# Surface-exposed proteins released by protease shaving of Ca. Accumulibacter enrichment granules

Intact, freshly collected granules from a sequencing batch reactor enriched for Candidatus Accumulibacter were briefly digested with proteases. These were trypsin, chymotrypsin, LysC, or LysC followed by trypsin, and the released peptides were collected. This 'shaving' approach aims to sample proteins exposed on cell surfaces and in the granule matrix without lysing the cells. Identifications rely on a metagenome-derived database of the community, so names are automatic annotations.

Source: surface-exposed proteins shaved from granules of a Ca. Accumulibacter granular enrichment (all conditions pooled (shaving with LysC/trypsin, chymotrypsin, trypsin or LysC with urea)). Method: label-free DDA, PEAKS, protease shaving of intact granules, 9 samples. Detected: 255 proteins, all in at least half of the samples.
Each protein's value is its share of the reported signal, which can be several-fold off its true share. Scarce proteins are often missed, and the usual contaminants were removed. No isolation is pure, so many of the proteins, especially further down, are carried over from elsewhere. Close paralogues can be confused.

Gene or accession	Description	Abundance (ppm)
BvO1_Prokka_46387	Cytochrome c-552	260000
BvO1_Prokka_46393	hypothetical protein	110000
BvO1_Prokka_80630	C4-dicarboxylate-binding periplasmic protein DctP	82000
BvO1_Prokka_12020	Biotin carboxyl carrier protein	44000
BvO1_Prokka_12019	hypothetical protein	32000
BvO1_Prokka_46340	hypothetical protein	30000
BvO1_Prokka_46443	31 kDa immunogenic protein	26000
BvO1_Prokka_86272	Propionate--CoA ligase	22000
BvO1_Prokka_11964	Triosephosphate isomerase	22000
BvO1_Prokka_67203	Malate synthase	18000
BvO1_Prokka_43380	Nitrous-oxide reductase	16000
BvO1_Prokka_80577	Beta-ketothiolase BktB	13000
BvO1_Prokka_126714	Leu/Ile/Val-binding protein	12000
BvO1_Prokka_64188	3-hydroxylaminophenol mutase	11000
BvO1_Prokka_71820	ATP synthase subunit beta	11000
BvO1_Prokka_51809	Chaperone protein Skp	10000
BvO1_Prokka_71822	ATP synthase subunit alpha	10000
BvO1_Prokka_47271	Peptidoglycan-associated lipoprotein	9400
BvO1_Prokka_16366	Aspartate-semialdehyde dehydrogenase	9100
BvO1_Prokka_42784	hypothetical protein	8600
BvO1_Prokka_126709	Putative sulfatase AslA	7900
BvO1_Prokka_93297	Fumarate hydratase class I anaerobic	7600
BvO4_Prokka_127780	Outer membrane protein A	7500
BvO1_Prokka_46386	Leu/Ile/Val-binding protein	7400
BvO1_Prokka_33557	Fumarate reductase flavoprotein subunit	7100
BvO1_Prokka_117715	Acylpyruvase FAHD1 mitochondrial	6500
BvO4_Prokka_133156	Citrate synthase	6200
BvO1_Prokka_11980	Acetyl-CoA acetyltransferase	6000
BvO1_Prokka_36062	Pyruvate phosphate dikinase	5000
BvO1_Prokka_125598	putative ABC transporter phosphite binding protein PhnD1	4700
BvO1_Prokka_43463	hypothetical protein	4700
BvO1_Prokka_109320	Elongation factor Tu	4400
BvO1_Prokka_80596	Phosphoglucomutase	4300
BvO1_Prokka_46391	hypothetical protein	4100
BvO1_Prokka_64196	S-adenosylmethionine synthase	3900
BvO1_Prokka_15561	Cytochrome c oxidase subunit 2	3700
BvO1_Prokka_12023	Nodulation protein G	3600
BvO1_Prokka_04920	High-potential iron-sulfur protein	3400
BvO1_Prokka_46405	L-cystine-binding protein FliY	3300
BvO2_Prokka_30741	60 kDa chaperonin 1	3100
BvO1_Prokka_129969	hypothetical protein	3000
BvO1_Prokka_35288	Deglycase	2700
BvO1_Prokka_78363	Tellurium resistance protein TerX	2600
BvO1_Prokka_126695	Nitrogen regulatory protein P-II	2500
BvO1_Prokka_47256	Molybdate-binding protein ModA	2400
BvO1_Prokka_80597	Glucose-6-phosphate isomerase 1	2300
BvO1_Prokka_47247	Superoxide dismutase	2300
BvO1_Prokka_35367	Branched-chain-amino-acid aminotransferase	2200
BvO1_Prokka_35336	Pyrophosphate--fructose 6-phosphate 1-phosphotransferase	2200
BvO1_Prokka_86305	Catalase-related peroxidase	2000
BvO1_Prokka_67199	Isocitrate lyase	2000
BvO2_Prokka_02661	Acetyl-coenzyme A synthetase	2000
BvO1_Prokka_20642	Elongation factor Tu	2000
BvO1_Prokka_86289	hypothetical protein	2000
BvO1_Prokka_80595	Glucose-1-phosphate adenylyltransferase	2000
BvO1_Prokka_35323	hypothetical protein	1900
BvO1_Prokka_54738	Leu/Ile/Val-binding protein	1900
BvO1_Prokka_125539	Thioredoxin	1800
BvO1_Prokka_36110	Nitrite reductase	1800
BvO1_Prokka_11976	Poly(3-hydroxyalkanoate) polymerase subunit PhaC	1800
BvO1_Prokka_109206	Protein-export protein SecB	1800
BvO1_Prokka_03404	Malate dehydrogenase	1700
BvO1_Prokka_64214	NAD(P) transhydrogenase subunit alpha	1700
BvO1_Prokka_118498	Phosphate-binding protein PstS	1700
BvO1_Prokka_78380	Chaperone protein DnaK	1600
BvO1_Prokka_17640	Arylsulfatase	1500
BvO1_Prokka_20799	hypothetical protein	1500
BvO1_Prokka_00362	Leucine- isoleucine- valine- threonine- and alanine-binding protein	1500
BvO1_Prokka_20625	50S ribosomal protein L6	1500
BvO1_Prokka_80626	Nucleoside diphosphate kinase	1400
BvO1_Prokka_47238	hypothetical protein	1400
BvO1_Prokka_21851	Peroxiredoxin	1400
BvO1_Prokka_77476	hypothetical protein	1400
BvO1_Prokka_86276	Iron uptake protein A1	1300
BvO1_Prokka_126693	Inorganic pyrophosphatase	1300
BvO1_Prokka_15581	hypothetical protein	1300
BvO1_Prokka_54152	10 kDa chaperonin	1200
BvO1_Prokka_54503	Isocitrate dehydrogenase	1200
BvO1_Prokka_130938	50S ribosomal protein L7/L12	1200
BvO1_Prokka_71832	Alkyl hydroperoxide reductase C	1100
BvO1_Prokka_129199	Enolase	1100
BvO1_Prokka_126761	Putative esterase	1100
BvO1_Prokka_07778	Single-stranded DNA-binding protein	1100
BvO1_Prokka_43381	Cytochrome c4	1100
BvO1_Prokka_11948	Cytochrome c-551	1000
BvO1_Prokka_11377	Periplasmic nitrate reductase	1000
BvO1_Prokka_78653	Aldo-keto reductase yakc	1000
BvO1_Prokka_87994	C4-dicarboxylate-binding periplasmic protein DctP	980
BvO1_Prokka_46433	putative periplasmic serine endoprotease DegP-like protein	960
BvO1_Prokka_16266	hypothetical protein	950
BvO1_Prokka_130261	Cytochrome c-551	930
BvO1_Prokka_16282	Ribulose bisphosphate carboxylase	920
BvO1_Prokka_27716	Hemagglutinin/proteinase	920
BvO1_Prokka_54325	Outer membrane porin F	900
BvO1_Prokka_64226	Cytochrome c4	870
BvO4_Prokka_111990	Putative lipoprotein LppC	840
BvO1_Prokka_36982	hypothetical protein	830
BvO1_Prokka_11944	hypothetical protein	820
BvO1_Prokka_36076	Crotonyl-CoA carboxylase/reductase	760
BvO1_Prokka_47270	Tol-Pal system protein TolB	730
BvO3_Prokka_08048	50S ribosomal protein L10	720
BvO1_Prokka_40435	Alpha-1 4-glucan:maltose-1-phosphate maltosyltransferase	720
BvO1_Prokka_36063	Sulfide dehydrogenase subunit alpha	710
BvO1_Prokka_126729	Phosphoserine aminotransferase	710
BvO1_Prokka_35297	Glutarate-semialdehyde dehydrogenase	680
BvO1_Prokka_11978	hypothetical protein	670
BvO1_Prokka_45377	L-cystine-binding protein FliY	630
BvO1_Prokka_72154	hypothetical protein	630
BvO1_Prokka_46337	Small heat shock protein C2	630
BvO1_Prokka_88018	L-cystine-binding protein FliY	620
BvO1_Prokka_11825	hypothetical protein	620
BvO1_Prokka_35334	Glutamate/aspartate import solute-binding protein	620
BvO4_Prokka_159108	Succinate--CoA ligase	620
BvO1_Prokka_47250	hypothetical protein	600
BvO1_Prokka_77522	hypothetical protein	600
BvO1_Prokka_12157	RutC family protein in vnfA 5'region	570
BvO1_Prokka_71775	Cytochrome c-555	570
BvO1_Prokka_46316	Putrescine-binding periplasmic protein	560
BvO1_Prokka_43464	Arylsulfatase	560
BvO1_Prokka_51811	3-hydroxyacyl-[acyl-carrier-protein] dehydratase FabZ	560
BvO1_Prokka_05378	Cold shock-like protein CspA	550
BvO1_Prokka_35356	sn-glycerol-3-phosphate-binding periplasmic protein UgpB	550
BvO1_Prokka_78364	hypothetical protein	510
BvO1_Prokka_58297	hypothetical protein	500
BvO1_Prokka_93248	2 3 4 5-tetrahydropyridine-2 6-dicarboxylate N-succinyltransferase	500
BvO1_Prokka_12083	Protein YrdA	490
BvO1_Prokka_22237	hypothetical protein	480
BvO1_Prokka_71821	ATP synthase gamma chain	480
BvO1_Prokka_43417	Glutamate/aspartate import solute-binding protein	480
BvO1_Prokka_11789	hypothetical protein	470
BvO1_Prokka_47344	4-alpha-glucanotransferase	440
BvO4_Prokka_09571	hypothetical protein	440
BvO1_Prokka_46388	Dihydroxy-acid dehydratase	430
BvO1_Prokka_40450	Aconitate hydratase B	430
BvO1_Prokka_36054	putative GST-like protein YibF	410
BvO1_Prokka_20965	Methyl-accepting chemotaxis protein	390
BvO1_Prokka_28345	Cobalt-precorrin-4 C(11)-methyltransferase	370
BvO1_Prokka_17654	Trigger factor	370
BvO1_Prokka_78365	Tellurium resistance protein TerD	360
BvO1_Prokka_23054	5-aminovalerate aminotransferase DavT	360
BvO1_Prokka_125584	Glycine dehydrogenase (decarboxylating)	350
BvO1_Prokka_15137	Elongation factor G	350
BvO1_Prokka_35337	Fructose-bisphosphate aldolase	340
BvO1_Prokka_22251	NAD-specific glutamate dehydrogenase	330
BvO1_Prokka_40438	N-acetylmuramoyl-L-alanine amidase AmiD	330
BvO1_Prokka_36028	Type IV pilus biogenesis factor PilY1	330
BvO1_Prokka_11977	Poly(3-hydroxyalkanoate) polymerase subunit PhaE	320
BvO1_Prokka_117701	Histidinol-phosphate aminotransferase 2	310
BvO1_Prokka_11979	hypothetical protein	310
BvO1_Prokka_63968	Acetyl-CoA acetyltransferase	300
BvO1_Prokka_11965	Phosphoglycerate kinase	300
BvO1_Prokka_46653	hypothetical protein	300
BvO1_Prokka_16350	Nitrogen regulatory protein P-II	290
BvO1_Prokka_07626	Glutamate/aspartate import solute-binding protein	290
BvO1_Prokka_20640	50S ribosomal protein L3	290
BvO1_Prokka_77423	hypothetical protein	280
BvO1_Prokka_20613	50S ribosomal protein L17	270
BvO1_Prokka_54470	Protein ElaB	250
BvO1_Prokka_57415	Isovaleryl-CoA dehydrogenase mitochondrial	250
BvO1_Prokka_77515	4-hydroxybutyrate coenzyme A transferase	250
BvO1_Prokka_16634	Leu/Ile/Val-binding protein	240
BvO1_Prokka_78630	O-acetyl-L-homoserine sulfhydrylase 1	240
BvO1_Prokka_36977	hypothetical protein	230
BvO1_Prokka_117699	ATP phosphoribosyltransferase	220
BvO1_Prokka_44228	N-acetylmuramoyl-L-alanine amidase AmiC	220
BvO1_Prokka_46650	hypothetical protein	210
BvO1_Prokka_47282	NADP-dependent malic enzyme	190
BvO1_Prokka_16329	Phosphoenolpyruvate carboxykinase	190
BvO1_Prokka_46320	Methyl-accepting chemotaxis protein	180
BvO1_Prokka_36067	Beta-methylmalyl-CoA dehydratase	180
BvO1_Prokka_35289	Aconitate hydratase A	180
BvO2_Prokka_06809	Crotonyl-CoA carboxylase/reductase	180
BvO1_Prokka_27711	Extracellular serine proteinase	160
BvO1_Prokka_58327	Extracellular protease	160
BvO1_Prokka_42804	2-hydroxy-3-oxopropionate reductase	160
BvO1_Prokka_46423	Acetylornithine aminotransferase	150
BvO1_Prokka_18301	hypothetical protein	150
BvO1_Prokka_15507	Acetolactate synthase isozyme 1 large subunit	150
BvO1_Prokka_56218	hypothetical protein	150
BvO1_Prokka_09908	Elongation factor Tu	140
BvO1_Prokka_23033	putative parvulin-type peptidyl-prolyl cis-trans isomerase	140
BvO1_Prokka_109162	Propionyl-CoA carboxylase alpha chain mitochondrial	140
BvO1_Prokka_35342	Enolase	140
BvO1_Prokka_126765	Electron transfer flavoprotein subunit alpha	140
BvO1_Prokka_35281	hypothetical protein	130
BvO1_Prokka_54326	2-methylcitrate dehydratase	130
BvO1_Prokka_35362	Phosphoglucomutase	130
BvO1_Prokka_47343	Malto-oligosyltrehalose trehalohydrolase	130
BvO1_Prokka_16265	hypothetical protein	130
BvO1_Prokka_03400	Succinate dehydrogenase flavoprotein subunit	130
BvO1_Prokka_67179	Acetolactate synthase large subunit	120
BvO1_Prokka_11990	hypothetical protein	120
BvO1_Prokka_11387	Formyltetrahydrofolate deformylase	120
BvO1_Prokka_54056	DNA-directed RNA polymerase subunit alpha	120
BvO3_Prokka_65103	hypothetical protein	120
BvO1_Prokka_130945	Elongation factor Tu	120
BvO1_Prokka_51788	Cysteine synthase B	110
BvO1_Prokka_109165	Methylmalonyl-CoA mutase	110
BvO1_Prokka_20639	50S ribosomal protein L4	110
BvO1_Prokka_35313	30S ribosomal protein S9	110
BvO2_Prokka_25979	DNA-directed RNA polymerase subunit beta'	110
BvO1_Prokka_103903	Threonine--tRNA ligase	110
BvO1_Prokka_71801	putative oxidoreductase YoaE	110
BvO1_Prokka_35326	Benzil reductase ((S)-benzoin forming)	100
BvO1_Prokka_71840	Beta sliding clamp	100
BvO1_Prokka_35311	Putative iron-sulfur cluster insertion protein ErpA	100
BvO1_Prokka_04849	Phosphoenolpyruvate carboxykinase	99
BvO1_Prokka_54456	D-alanyl-D-alanine carboxypeptidase DacC	98
BvO1_Prokka_127763	Rubrerythrin	95
BvO1_Prokka_51782	30S ribosomal protein S1	93
BvO1_Prokka_23053	Glutarate-semialdehyde dehydrogenase	93
BvO1_Prokka_16308	Phosphoribosylamine--glycine ligase	89
BvO1_Prokka_117708	putative HIT-like protein aq_141	87
BvO1_Prokka_35350	Pyruvate dehydrogenase E1 component	87
BvO1_Prokka_57007	hypothetical protein	86
BvO1_Prokka_15573	Adenosine kinase	86
BvO1_Prokka_109196	Serine hydroxymethyltransferase	85
BvO1_Prokka_127724	Glyceraldehyde-3-phosphate dehydrogenase	85
BvO1_Prokka_77498	Intermembrane phospholipid transport system lipoprotein MlaA	77
BvO1_Prokka_78640	Caffeate CoA-transferase	77
BvO1_Prokka_78644	hypothetical protein	76
BvO1_Prokka_71697	Glyceraldehyde-3-phosphate dehydrogenase	75
BvO1_Prokka_46419	Pyrimidine/purine nucleoside phosphorylase	71
BvO1_Prokka_77449	hypothetical protein	69
BvO1_Prokka_61143	ATP synthase subunit alpha	67
BvO1_Prokka_46392	Polyphosphate:ADP phosphotransferase	67
BvO1_Prokka_35312	N-acetyl-gamma-glutamyl-phosphate reductase	59
BvO1_Prokka_117646	Propionate--CoA ligase	58
BvO1_Prokka_57389	Nitrogen regulatory protein	57
BvO1_Prokka_90691	Mannosylglucosyl-3-phosphoglycerate phosphatase	57
BvO1_Prokka_03394	Dihydrolipoyl dehydrogenase	55
BvO1_Prokka_20630	50S ribosomal protein L14	54
BvO1_Prokka_40457	2-oxoacid:ferredoxin oxidoreductase subunit beta	52
BvO1_Prokka_46426	Chaperone protein ClpB	51
BvO1_Prokka_54568	Tungstate-binding protein TupA	50
BvO1_Prokka_27503	Protein SphX	50
BvO1_Prokka_12006	Inorganic triphosphatase	49
BvO1_Prokka_57412	Short-chain specific acyl-CoA dehydrogenase mitochondrial	48
BvO1_Prokka_15120	Glutamate-pyruvate aminotransferase AlaA	47
BvO1_Prokka_64181	Glycogen phosphorylase	47
BvO3_Prokka_18539	Putative lipoprotein LppC	46
BvO1_Prokka_15491	O-acetylserine sulfhydrylase	42
BvO1_Prokka_07535	Putative lipoprotein LppC	40
BvO1_Prokka_120515	Leu/Ile/Val-binding protein	35
BvO1_Prokka_71696	Phosphoglycerate kinase	33
BvO1_Prokka_47239	K(+)-insensitive pyrophosphate-energized proton pump	32
BvO1_Prokka_46329	2 5-dichloro-2 5-cyclohexadiene-1 4-diol dehydrogenase LinX	31
BvO3_Prokka_65102	hypothetical protein	30
BvO1_Prokka_16354	O-succinylhomoserine sulfhydrylase	26
BvO1_Prokka_99066	hypothetical protein	25
BvO1_Prokka_78360	hypothetical protein	25
BvO1_Prokka_20508	Triosephosphate isomerase	24
BvO1_Prokka_71507	Glutamine synthetase	16
BvO1_Prokka_36082	hypothetical protein	15
BvO1_Prokka_72147	hypothetical protein	14

Cytochrome c-552 is by far the top protein. Periplasmic and envelope proteins follow, including the C4-dicarboxylate-binding protein DctP, branched-chain amino acid-binding proteins, outer membrane protein A, peptidoglycan-associated lipoprotein and the chaperone Skp. Cytoplasmic enzymes such as triosephosphate isomerase, ATP synthase subunits and elongation factor Tu are also well represented. This suggests that some cells were damaged or released intracellular proteins during digestion, or that such proteins also occur at cell surfaces. The replicates are repeat shavings of granules from a single reactor sample, not independent cultures.